== sypa – Synaptophysin, Danio rerio [B0S5B9] ==

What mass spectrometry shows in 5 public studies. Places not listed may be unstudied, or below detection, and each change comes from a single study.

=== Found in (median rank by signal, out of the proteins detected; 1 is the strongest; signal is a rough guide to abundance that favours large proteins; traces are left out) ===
- tectum and habenula	no. 41 of 720 (1 study)
- telencephalon	no. 44 of 700 (1 study)
- medulla oblongata	no. 170 of 580 (1 study)
- embryo	no. 300 of 1500 (1 study)
- eye	no. 630 of 1700 (2 studies, 340 to 910)
- larval trunk	no. 4000 of 6800 (1 study)

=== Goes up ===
- bbs1 knockout vs wild type — whole eyes of adult zebrafish — 1.9-fold (n=4)